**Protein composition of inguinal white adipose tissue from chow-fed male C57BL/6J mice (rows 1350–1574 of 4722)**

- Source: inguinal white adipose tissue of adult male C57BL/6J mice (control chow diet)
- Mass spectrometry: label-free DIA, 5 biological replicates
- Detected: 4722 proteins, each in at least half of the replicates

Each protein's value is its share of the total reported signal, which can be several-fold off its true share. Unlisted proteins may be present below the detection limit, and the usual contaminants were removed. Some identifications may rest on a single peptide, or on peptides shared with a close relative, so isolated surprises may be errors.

- Pea15 – Astrocytic phosphoprotein PEA-15 — 76 ppm
- Pakap – PALM2-AKAP2 fusion protein — 76 ppm
- Mecr – Enoyl-[acyl-carrier-protein] reductase, mitochondrial — 76 ppm
- Acad10 – Acyl-CoA dehydrogenase family member 10 — 76 ppm
- Gcdh – Glutaryl-CoA dehydrogenase, mitochondrial — 76 ppm
- Dctn1 – Dynactin subunit 1 — 76 ppm
- Afg3l2 – Mitochondrial inner membrane m-AAA protease component AFG3L2 — 76 ppm
- Ilf2 – Interleukin enhancer-binding factor 2 — 76 ppm
- Cybc1 – Cytochrome b-245 chaperone 1 — 76 ppm
- Psmb3 – Proteasome subunit beta type-3 — 76 ppm
- Vps25 – Vacuolar protein-sorting-associated protein 25 — 76 ppm
- Nup93 – Nuclear pore complex protein Nup93 — 76 ppm
- Dab2 – Disabled homolog 2 — 76 ppm
- Plaat3 – Phospholipase A and acyltransferase 3 — 76 ppm
- Gale – UDP-glucose 4-epimerase — 76 ppm
- Tiprl – TIP41-like protein — 75 ppm
- Sf3b3 – Splicing factor 3B subunit 3 — 75 ppm
- Lama5 – Laminin subunit alpha-5 — 75 ppm
- Slc25a11 – Mitochondrial 2-oxoglutarate/malate carrier protein — 75 ppm
- Phpt1 – 14 kDa phosphohistidine phosphatase — 75 ppm
- Psmd5 – 26S proteasome non-ATPase regulatory subunit 5 — 75 ppm
- Uba2 – SUMO-activating enzyme subunit 2 — 74 ppm
- Entpd1 – Ectonucleoside triphosphate diphosphohydrolase 1 — 74 ppm
- Sh3glb1 – Endophilin-B1 — 74 ppm
- Tpd52 – Tumor protein D52 — 74 ppm
- Rps6ka3 – Ribosomal protein S6 kinase alpha-3 — 74 ppm
- Acyp2 – Acylphosphatase-2 — 74 ppm
- Mgst3 – Glutathione S-transferase 3, mitochondrial — 74 ppm
- Psat1 – Phosphoserine aminotransferase — 74 ppm
- Dbn1 – Drebrin — 74 ppm
- Snrpa1 – U2 small nuclear ribonucleoprotein A' — 74 ppm
- Kank3 – KN motif and ankyrin repeat domain-containing protein 3 — 74 ppm
- Prxl2b – Prostamide/prostaglandin F synthase — 74 ppm
- Ubqln2 – Ubiquilin-2 — 73 ppm
- Dock2 – Dedicator of cytokinesis protein 2 — 73 ppm
- Caprin1 – Caprin-1 — 73 ppm
- Ssb – Lupus La protein homolog — 73 ppm
- Hpcal1 – Hippocalcin-like protein 1 — 73 ppm
- Pcbd2 – Pterin-4-alpha-carbinolamine dehydratase 2 — 73 ppm
- Cnn2 – Calponin-2 — 73 ppm
- Ttc38 – Tetratricopeptide repeat protein 38 — 73 ppm
- Fkbp10 – Peptidyl-prolyl cis-trans isomerase FKBP10 — 73 ppm
- Asap1 – Arf-GAP with SH3 domain, ANK repeat and PH domain-containing protein 1 — 73 ppm
- Tgfbi – Transforming growth factor-beta-induced protein ig-h3 — 73 ppm
- Fbln2 – Fibulin-2 — 73 ppm
- Galk1 – Galactokinase — 73 ppm
- Wars1 – Tryptophan--tRNA ligase, cytoplasmic — 73 ppm
- Cd14 – Monocyte differentiation antigen CD14 — 72 ppm
- Pmm2 – Phosphomannomutase 2 — 72 ppm
- Appl1 – DCC-interacting protein 13-alpha — 72 ppm
- Sgce – Epsilon-sarcoglycan — 72 ppm
- Glg1 – Golgi apparatus protein 1 — 72 ppm
- Hnmt – Histamine N-methyltransferase — 72 ppm
- Mrpl12 – Large ribosomal subunit protein bL12m — 72 ppm
- Tuba4a – Tubulin alpha-4A chain — 72 ppm
- Pafah1b1 – Platelet-activating factor acetylhydrolase IB subunit beta — 72 ppm
- Bub3 – Mitotic checkpoint protein BUB3 — 72 ppm
- Vamp3 – Vesicle-associated membrane protein 3 — 72 ppm
- Trappc3 – Trafficking protein particle complex subunit 3 — 72 ppm
- Gpld1 – Phosphatidylinositol-glycan-specific phospholipase D — 72 ppm
- Gatd3 – Glutamine amidotransferase-like class 1 domain-containing protein 3, mitochondrial — 72 ppm
- Ighg2b – Immunoglobulin heavy constant gamma 2B — 72 ppm
- Hexa – Beta-hexosaminidase subunit alpha — 71 ppm
- Dync1li1 – Cytoplasmic dynein 1 light intermediate chain 1 — 71 ppm
- Vps13c – Intermembrane lipid transfer protein VPS13C — 71 ppm
- Gart – Trifunctional purine biosynthetic protein adenosine-3 — 71 ppm
- Sf3b1 – Splicing factor 3B subunit 1 — 71 ppm
- Tomm40 – Mitochondrial import receptor subunit TOM40 homolog — 71 ppm
- Aldh16a1 – Aldehyde dehydrogenase family 16 member A1 — 71 ppm
- Nherf1 – Na(+)/H(+) exchange regulatory cofactor NHE-RF1 — 71 ppm
- Cd300lg – CMRF35-like molecule 9 — 71 ppm
- Pfkfb1 – 6-phosphofructo-2-kinase/fructose-2,6-bisphosphatase 1 — 71 ppm
- Rbbp4 – Histone-binding protein RBBP4 — 71 ppm
- F11r – Junctional adhesion molecule A — 71 ppm
- Tbcb – Tubulin-folding cofactor B — 71 ppm
- Erp44 – Endoplasmic reticulum resident protein 44 — 71 ppm
- Faf2 – FAS-associated factor 2 — 71 ppm
- Rpa3 – Replication protein A 14 kDa subunit — 71 ppm
- Nasp – Nuclear autoantigenic sperm protein — 70 ppm
- Nap1l1 – Nucleosome assembly protein 1-like 1 — 70 ppm
- Fahd2a – Oxaloacetate tautomerase Fahd2a, mitochondrial — 70 ppm
- Eif3l – Eukaryotic translation initiation factor 3 subunit L — 70 ppm
- Snx12 – Sorting nexin-12 — 70 ppm
- Psph – Phosphoserine phosphatase — 70 ppm
- Ubxn1 – UBX domain-containing protein 1 — 70 ppm
- Tmem182 – Transmembrane protein 182 — 70 ppm
- Dnajc8 – DnaJ homolog subfamily C member 8 — 70 ppm
- Bhmt – Betaine--homocysteine S-methyltransferase 1 — 70 ppm
- Myof – Myoferlin — 70 ppm
- Slc3a2 – Amino acid transporter heavy chain SLC3A2 — 70 ppm
- Atl2 – Atlastin-2 — 70 ppm
- Grb2 – Growth factor receptor-bound protein 2 — 70 ppm
- Bcl2l13 – Bcl-2-like protein 13 — 70 ppm
- Gcsh – Glycine cleavage system H protein, mitochondrial — 70 ppm
- Lin7c – Protein lin-7 homolog C — 70 ppm
- Ola1 – Obg-like ATPase 1 — 70 ppm
- Pck2 – Phosphoenolpyruvate carboxykinase [GTP], mitochondrial — 70 ppm
- Ech1 – Delta(3,5)-Delta(2,4)-dienoyl-CoA isomerase, mitochondrial — 70 ppm
- Gps1 – COP9 signalosome complex subunit 1 — 70 ppm
- Cd93 – Complement component C1q receptor — 70 ppm
- Snx9 – Sorting nexin-9 — 70 ppm
- Snrpd2 – Small nuclear ribonucleoprotein Sm D2 — 69 ppm
- Sumo1 – Small ubiquitin-related modifier 1 — 69 ppm
- Akt2 – RAC-beta serine/threonine-protein kinase — 69 ppm
- Hacd3 – Very-long-chain (3R)-3-hydroxyacyl-CoA dehydratase 3 — 69 ppm
- Memo1 – Protein MEMO1 — 69 ppm
- Cst3 – Cystatin-C — 69 ppm
- Lamtor1 – Ragulator complex protein LAMTOR1 — 69 ppm
- Fam98b – Protein FAM98B — 69 ppm
- Gmppb – Mannose-1-phosphate guanylyltransferase catalytic subunit beta — 69 ppm
- Atg3 – Ubiquitin-like-conjugating enzyme ATG3 — 69 ppm
- Cab39 – Calcium-binding protein 39 — 69 ppm
- Map1s – Microtubule-associated protein 1S — 68 ppm
- Nucb2 – Nucleobindin-2 — 68 ppm
- Tinagl1 – Tubulointerstitial nephritis antigen-like — 68 ppm
- Eif4g1 – Eukaryotic translation initiation factor 4 gamma 1 — 68 ppm
- Pafah1b3 – Platelet-activating factor acetylhydrolase IB subunit alpha1 — 68 ppm
- Snu13 – NHP2-like protein 1 — 68 ppm
- Ddx17 – Probable ATP-dependent RNA helicase DDX17 — 68 ppm
- Mxra7 – Matrix-remodeling-associated protein 7 — 68 ppm
- Prkaca – cAMP-dependent protein kinase catalytic subunit alpha — 68 ppm
- Naxd – ATP-dependent (S)-NAD(P)H-hydrate dehydratase — 68 ppm
- Itgal – Integrin alpha-L — 68 ppm
- Lgals12 – Galectin-12 — 68 ppm
- Lamtor2 – Ragulator complex protein LAMTOR2 — 68 ppm
- Ndufa7 – NADH dehydrogenase [ubiquinone] 1 alpha subcomplex subunit 7 — 68 ppm
- Rpl35a – Large ribosomal subunit protein eL33 — 68 ppm
- Palmd – Palmdelphin — 68 ppm
- Sec63 – Translocation protein SEC63 homolog — 68 ppm
- Psmd4 – 26S proteasome non-ATPase regulatory subunit 4 — 67 ppm
- Itga1 – Integrin alpha-1 — 67 ppm
- Lamp2 – Lysosome-associated membrane glycoprotein 2 — 67 ppm
- Lims1 – LIM and senescent cell antigen-like-containing domain protein 1 — 67 ppm
- Kank2 – KN motif and ankyrin repeat domain-containing protein 2 — 67 ppm
- Arl6ip1 – ADP-ribosylation factor-like protein 6-interacting protein 1 — 67 ppm
- Aifm1 – Apoptosis-inducing factor 1, mitochondrial — 67 ppm
- Itgam – Integrin alpha-M — 66 ppm
- Srrt – Serrate RNA effector molecule homolog — 66 ppm
- Hcfc1 – Host cell factor 1 — 66 ppm
- Prodh – Proline dehydrogenase 1, mitochondrial — 66 ppm
- Rab3c – Ras-related protein Rab-3C — 66 ppm
- Eif2s3x – Eukaryotic translation initiation factor 2 subunit 3, X-linked — 66 ppm
- Psmd8 – 26S proteasome non-ATPase regulatory subunit 8 — 66 ppm
- Ube2k – Ubiquitin-conjugating enzyme E2 K — 66 ppm
- Pgm3 – Phosphoacetylglucosamine mutase — 66 ppm
- Ndufs6 – NADH dehydrogenase [ubiquinone] iron-sulfur protein 6, mitochondrial — 66 ppm
- Pin4 – Peptidyl-prolyl cis-trans isomerase NIMA-interacting 4 — 66 ppm
- Ilf3 – Interleukin enhancer-binding factor 3 — 66 ppm
- Eif6 – Eukaryotic translation initiation factor 6 — 66 ppm
- Popdc3 – Popeye domain-containing protein 3 — 66 ppm
- Xpnpep1 – Xaa-Pro aminopeptidase 1 — 65 ppm
- Rbm3 – RNA-binding protein 3 — 65 ppm
- Pip4k2a – Phosphatidylinositol 5-phosphate 4-kinase type-2 alpha — 65 ppm
- Lsm2 – U6 snRNA-associated Sm-like protein LSm2 — 65 ppm
- Gvin1 – Interferon-induced very large GTPase 1 — 65 ppm
- Tm9sf2 – Transmembrane 9 superfamily member 2 — 65 ppm
- Ssr4 – Translocon-associated protein subunit delta — 65 ppm
- Tpr – Nucleoprotein TPR — 65 ppm
- Rheb – GTP-binding protein Rheb — 65 ppm
- Itih4 – Inter alpha-trypsin inhibitor, heavy chain 4 — 65 ppm
- Ctbp1 – C-terminal-binding protein 1 — 65 ppm
- P01631 – Ig kappa chain V-II region 26-10 — 65 ppm
- Eloc – Elongin-C — 65 ppm
- Cdk11b – Cyclin-dependent kinase 11B — 65 ppm
- Snrnp200 – U5 small nuclear ribonucleoprotein 200 kDa helicase — 65 ppm
- Ablim1 – Actin-binding LIM protein 1 — 65 ppm
- Dnm3 – Dynamin-3 — 64 ppm
- Sugt1 – Protein SGT1 homolog — 64 ppm
- Mtnd1 – NADH-ubiquinone oxidoreductase chain 1 — 64 ppm
- Sh3kbp1 – SH3 domain-containing kinase-binding protein 1 — 64 ppm
- Bax – Apoptosis regulator BAX — 64 ppm
- Lpp – Lipoma-preferred partner homolog — 64 ppm
- Ctnna1 – Catenin alpha-1 — 64 ppm
- Sparc – SPARC — 64 ppm
- Coasy – Bifunctional coenzyme A synthase — 64 ppm
- Actn2 – Alpha-actinin-2 — 64 ppm
- Gba1 – Lysosomal acid glucosylceramidase — 64 ppm
- Slc44a2 – Choline transporter-like protein 2 — 64 ppm
- Trappc4 – Trafficking protein particle complex subunit 4 — 64 ppm
- Luc7l2 – Putative RNA-binding protein Luc7-like 2 — 64 ppm
- Oxsr1 – Serine/threonine-protein kinase OSR1 — 63 ppm
- Stxbp1 – Syntaxin-binding protein 1 — 63 ppm
- Gstt3 – Glutathione S-transferase theta-3 — 63 ppm
- C1s1 – Complement C1s-1 subcomponent — 63 ppm
- H2-Eb1 – H-2 class II histocompatibility antigen, E-S beta chain — 63 ppm
- Sec23a – Protein transport protein Sec23A — 63 ppm
- Rab22a – Ras-related protein Rab-22A — 63 ppm
- Hectd3 – E3 ubiquitin-protein ligase HECTD3 — 63 ppm
- Uqcrh – Cytochrome b-c1 complex subunit 6, mitochondrial — 63 ppm
- Lman2l – VIP36-like protein — 63 ppm
- Srrm2 – Serine/arginine repetitive matrix protein 2 — 63 ppm
- Dnaja2 – DnaJ homolog subfamily A member 2 — 63 ppm
- Tap1 – Antigen peptide transporter 1 — 62 ppm
- Col5a2 – Collagen alpha-2(V) chain — 62 ppm
- Atg5 – Autophagy protein 5 — 62 ppm
- Psmd9 – 26S proteasome non-ATPase regulatory subunit 9 — 62 ppm
- Mlycd – Malonyl-CoA decarboxylase, mitochondrial — 62 ppm
- Plgrkt – Plasminogen receptor (KT) — 62 ppm
- Man1a1 – Mannosyl-oligosaccharide 1,2-alpha-mannosidase IA — 62 ppm
- Sf3a3 – Splicing factor 3A subunit 3 — 62 ppm
- Prmt5 – Protein arginine N-methyltransferase 5 — 62 ppm
- Mob1b/Mob1a – MOB kinase activator 1B — 62 ppm
- H2-DMb1 – Class II histocompatibility antigen, M beta 1 chain — 62 ppm
- Cd68 – Macrosialin — 62 ppm
- Timm50 – Mitochondrial import inner membrane translocase subunit TIM50 — 62 ppm
- Eea1 – Early endosome antigen 1 — 62 ppm
- Pyhin1 – Pyrin and HIN domain-containing protein 1 — 62 ppm
- Parva – Alpha-parvin — 62 ppm
- Fdx1 – Adrenodoxin, mitochondrial — 62 ppm
- Stat3 – Signal transducer and activator of transcription 3 — 62 ppm
- Elmo1 – Engulfment and cell motility protein 1 — 62 ppm
- Csnk2a1 – Casein kinase II subunit alpha — 62 ppm
- Pdlim7 – PDZ and LIM domain protein 7 — 62 ppm
- Hnrnpdl – Heterogeneous nuclear ribonucleoprotein D-like — 61 ppm
- Acad8 – Isobutyryl-CoA dehydrogenase, mitochondrial — 61 ppm
- Grpel1 – GrpE protein homolog 1, mitochondrial — 61 ppm
- Nipsnap3b – Protein NipSnap homolog 3B — 61 ppm
- Smarcc2 – SWI/SNF complex subunit SMARCC2 — 61 ppm
- Ranbp3 – Ran-binding protein 3 — 61 ppm
- Aprt – Adenine phosphoribosyltransferase — 61 ppm
- Myg1 – MYG1 exonuclease — 61 ppm
- Mthfd1l – Monofunctional C1-tetrahydrofolate synthase, mitochondrial — 61 ppm
- Aip – AH receptor-interacting protein — 61 ppm
- Bak1 – Bcl-2 homologous antagonist/killer — 61 ppm
- Nedd4l – E3 ubiquitin-protein ligase NEDD4-like — 61 ppm